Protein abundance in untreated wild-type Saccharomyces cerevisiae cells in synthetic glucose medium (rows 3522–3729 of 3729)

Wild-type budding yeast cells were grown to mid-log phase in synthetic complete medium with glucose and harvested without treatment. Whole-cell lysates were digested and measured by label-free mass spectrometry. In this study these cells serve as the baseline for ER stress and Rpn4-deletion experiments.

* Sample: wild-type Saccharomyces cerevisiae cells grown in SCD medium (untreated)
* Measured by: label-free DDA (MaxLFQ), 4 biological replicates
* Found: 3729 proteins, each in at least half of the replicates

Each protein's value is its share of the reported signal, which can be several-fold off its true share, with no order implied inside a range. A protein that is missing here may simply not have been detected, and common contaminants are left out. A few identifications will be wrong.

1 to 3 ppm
gene	protein
ALK1	Serine/threonine-protein kinase Haspin homolog ALK1
CLF1	Pre-mRNA-splicing factor CLF1
COX5B	Cytochrome c oxidase subunit 5B, mitochondrial
DAD1	DASH complex subunit DAD1
GPI14	GPI mannosyltransferase 1
HRT3	F-box protein HRT3
MPC2/MPC3	Mitochondrial pyruvate carrier 2
MSS18	Protein MSS18
NNR2	ATP-dependent (S)-NAD(P)H-hydrate dehydratase
PMT5	Dolichyl-phosphate-mannose--protein mannosyltransferase 5
PSF1	DNA replication complex GINS protein PSF1
RGA1	Rho-type GTPase-activating protein 1
SAC3	Nuclear mRNA export protein SAC3
SAL1	Truncated non-functional calcium-binding mitochondrial carrier SAL1-1
SDS3	Transcriptional regulatory protein SDS3
SEI1	Seipin
SNU56	56 kDa U1 small nuclear ribonucleoprotein component
TAT2	Tryptophan permease
TDA1	Serine/threonine-protein kinase TDA1
TOR2	Serine/threonine-protein kinase TOR2
YGR126W	Uncharacterized protein YGR126W
YHL008C	Uncharacterized transporter YHL008C
YHR138C	Uncharacterized protein YHR138C
YKL075C	Uncharacterized protein YKL075C

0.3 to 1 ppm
gene	protein_name
ADH2	Alcohol dehydrogenase 2
AIM32	Altered inheritance of mitochondria protein 32
APS2	AP-2 complex subunit sigma
ARG82	Inositol polyphosphate multikinase
ART10	Arrestin-related trafficking adapter 10
ART5	Arrestin-related trafficking adapter 5
ATF1	Alcohol O-acetyltransferase 1
ATG15	Putative lipase ATG15
ATG7	Ubiquitin-like modifier-activating enzyme ATG7
ATS1	Protein KTI13
AVO1	Target of rapamycin complex 2 subunit AVO1
AVT6	Vacuolar amino acid transporter 6
BAS1	Myb-like DNA-binding protein BAS1
BLI1	Biogenesis of lysosome-related organelles complex 1 subunit BLI1
BMT2	25S rRNA (adenine(2142)-N(1))-methyltransferase
BSC6	Bypass of stop codon protein 6
BUB3	Spindle assembly checkpoint protein BUB3
CAF120	CCR4-NOT transcriptional complex subunit CAF120
CBS2	Cytochrome B translational activator CBS2
CCE1	Cruciform cutting endonuclease 1, mitochondrial
CDC45	Cell division control protein 45
CHS6	Chitin biosynthesis protein CHS6
CNL1	Biogenesis of lysosome-related organelles complex 1 subunit CNL1
COS8	Protein COS8
CPR4	Peptidyl-prolyl cis-trans isomerase CPR4
CRG1	Probable S-adenosylmethionine-dependent methyltransferase CRG1
CTO1	Cold tolerance protein 1
CWC2	Pre-mRNA-splicing factor CWC2
DBR1	Lariat debranching enzyme
DIB1	Spliceosomal protein DIB1
DLS1	Protein DLS1
DSS1	Exoribonuclease II, mitochondrial
DUF1	DUB-associated factor 1
DUO1	DASH complex subunit DUO1
EAF1	Chromatin modification-related protein EAF1
EAR1	Protein EAR1
ECM4	Glutathione S-transferase omega-like 2
ESBP6	Uncharacterized transporter ESBP6
FDO1	Protein FDO1
FIN1	Filament protein FIN1
FOB1	DNA replication fork-blocking protein FOB1
FOX2	Peroxisomal hydratase-dehydrogenase-epimerase
FYV10	GID complex subunit 9
GEP4	Phosphatidylglycerophosphatase GEP4, mitochondrial
GLO4	Hydroxyacylglutathione hydrolase, mitochondrial
GPB2	Guanine nucleotide-binding protein subunit beta 2
GPC1	Glycerophosphocholine acyltransferase 1
GPI10	GPI mannosyltransferase 3
GRC3	Polynucleotide 5'-hydroxyl-kinase GRC3
GTF1	Glutamyl-tRNA(Gln) amidotransferase subunit F, mitochondrial
HEM25	Mitochondrial glycine transporter
HFA1	Acetyl-CoA carboxylase, mitochondrial
HMS2	Probable transcription factor HMS2
HOR7	Protein HOR7
HPC2	Histone promoter control protein 2
HRD1	ERAD-associated E3 ubiquitin-protein ligase HRD1
IBD2	Protein IBD2
IES5	Ino eighty subunit 5
IRA1	Inhibitory regulator protein IRA1
ISY1	Pre-mRNA-splicing factor ISY1
KAR3	Kinesin-like protein KAR3
KCC4	Probable serine/threonine-protein kinase KCC4
KEX2	Kexin
KHA1	K(+)/H(+) antiporter 1
LAM5	Membrane-anchored lipid-binding protein LAM5
LMO1	ELMO family protein LMO1
LRE1	Laminarase-resistance protein LRE1
LRS4	Monopolin complex subunit LRS4
MAC1	Metal-binding activator 1
MAG1	DNA-3-methyladenine glycosylase
MAK32	Protein MAK32
MBP1	Transcription factor MBP1
MCH1	Probable transporter MCH1
MCH4	Probable transporter MCH4
MDS3	Negative regulator of sporulation MDS3
MGL2	Monoacylglycerol lipase
MHT1	Homocysteine S-methyltransferase 1
MMR1	Mitochondrial MYO2 receptor-related protein 1
MNL1	ER degradation-enhancing alpha-mannosidase-like protein 1
MNT2	Alpha-1,3-mannosyltransferase MNT2
MPP6	M-phase phosphoprotein 6 homolog
MRE11	Double-strand break repair protein MRE11
MRP49	Large ribosomal subunit protein mL61
MRPL44	Large ribosomal subunit protein mL53
MRX4	MIOREX complex component 4
MRX9	MIOREX complex component 9
MTG1	Mitochondrial GTPase 1
MTQ2	eRF1 methyltransferase catalytic subunit MTQ2
NPR2	Nitrogen permease regulator 2
NPR3	Nitrogen permease regulator 3
NSE1	Non-structural maintenance of chromosomes element 1
NSE5	Non-structural maintenance of chromosome element 5
OAF1	Oleate-activated transcription factor 1
OKP1	Inner kinetochore subunit OKP1
PCL8	PHO85 cyclin-8
PDR1	Transcription factor PDR1
PER33	Pore and endoplasmic reticulum protein of 33 kDa
PET112	Glutamyl-tRNA(Gln) amidotransferase subunit B, mitochondrial
PEX7	Peroxisomal targeting signal 2 receptor
PKH3	Serine/threonine-protein kinase PKH3
PKP1	[Pyruvate dehydrogenase (acetyl-transferring)] kinase 1, mitochondrial
PLB3	Lysophospholipase 3
POC4	Proteasome chaperone 4
POP4	RNases MRP/P 32.9 kDa subunit
PRP16	Pre-mRNA-splicing factor ATP-dependent RNA helicase PRP16
PSD2	Phosphatidylserine decarboxylase proenzyme 2
PUT1	Proline dehydrogenase, mitochondrial
QRI7	tRNA N6-adenosine threonylcarbamoyltransferase, mitochondrial
RGP1	Guanine nucleotide exchange factor subunit RGP1
RIF1	Telomere length regulator protein RIF1
RLM1	Transcription factor RLM1
RME1	Zinc finger protein RME1
RNH1	Ribonuclease H
ROM2	RHO1 GDP-GTP exchange protein 2
RRG7	Required for respiratory growth protein 7, mitochondrial
RRN9	RNA polymerase I-specific transcription initiation factor RRN9
RSA1	Ribosome assembly 1 protein
RTC4	Restriction of telomere capping protein 4
RTR2	RNA polymerase II subunit B1 CTD phosphatase RTR2
RTS2	Zinc finger protein RTS2
SAS4	Something about silencing protein 4
SAT4	Serine/threonine-protein kinase HAL4/SAT4
SAW1	Single-strand annealing weakened protein 1
SCC4	MAU2 chromatid cohesion factor homolog
SCS22	Vesicle-associated membrane protein-associated protein SCS22
SCS3	Acyl-coenzyme A diphosphatase SCS3
SEG2	Eisosome protein SEG2
SGF73	SAGA complex subunit SGF73
SIP1	SNF1 protein kinase subunit beta-1
SIR4	Regulatory protein SIR4
SKP2	F-box protein SKP2
SMF2	Manganese transporter SMF2
SPC34	DASH complex subunit SPC34
SPC72	Gamma tubulin complex adapter SPC72
SPC97	Spindle pole body component SPC97
SPO12	Sporulation-specific protein 12
SSY5	SPS-sensor serine protease component SSY5
STP3	Zinc finger protein STP3
TAF13	Transcription initiation factor TFIID subunit 13
TAF7	Transcription initiation factor TFIID subunit 7
THI3	Thiamine metabolism regulatory protein THI3
TPO4	Polyamine transporter 4
UIP3	ULP1-interacting protein 3
UMP1	Proteasome maturation factor UMP1
USB1	U6 snRNA phosphodiesterase 1
VAC7	Vacuolar segregation protein 7
VHS3	Phosphopantothenoylcysteine decarboxylase subunit VHS3
VID30	GID complex subunit 1
VPS38	Vacuolar protein sorting-associated protein 38
VTH2/VTH1	VPS10 homolog 2
YBL081W	Uncharacterized protein YBL081W
YBR225W	Uncharacterized protein YBR225W
YBR255C-A	Uncharacterized protein YBR255C-A
YDL073W	UPF0592 protein YDL073W
YDL085C-A	SERF-like protein YDL085C-A
YDR444W	Putative lipase YDR444W
YHL018W	Putative pterin-4-alpha-carbinolamine dehydratase
YJL218W	Putative acetyltransferase YJL218W
YJR011C	Uncharacterized protein YJR011C
YJU2	Splicing factor YJU2
YKR078W	Uncharacterized protein YKR078W
YLR352W	F-box protein YLR352W
YLR460C/YCR102C	Uncharacterized protein YLR460C
YMR087W	Probable ADP-ribose 1''-phosphate phosphatase YML087W
YMR102C	WD repeat-containing protein YMR102C
YMR114C	Abasic site processing protein YMR114C
YMR262W	Uncharacterized deoxyribonuclease YMR262W
YNG2	Chromatin modification-related protein YNG2
YOR304C-A	Uncharacterized protein YOR304C-A
YOR385W	Uncharacterized protein YOR385W
YPR003C	Putative sulfate transporter YPR003C
YPR011C	Uncharacterized mitochondrial carrier YPR011C
YTH1	mRNA 3'-end-processing protein YTH1
YUR1	Probable mannosyltransferase YUR1
ZRT3	Zinc-regulated transporter 3

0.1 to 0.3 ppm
gene	protein_name
BUB2	Mitotic check point protein BUB2
ECM22	Sterol regulatory element-binding protein ECM22
MTG2	GTPase MTG2, mitochondrial
NDE2	External NADH-ubiquinone oxidoreductase 2, mitochondrial
SEN34	tRNA-splicing endonuclease subunit SEN34
SRO77	Lethal(2) giant larvae protein homolog SRO77
STB4	Probable transcriptional regulatory protein STB4
YDR109C	D-ribulokinase YDR109C
YDR131C	F-box protein YDR131C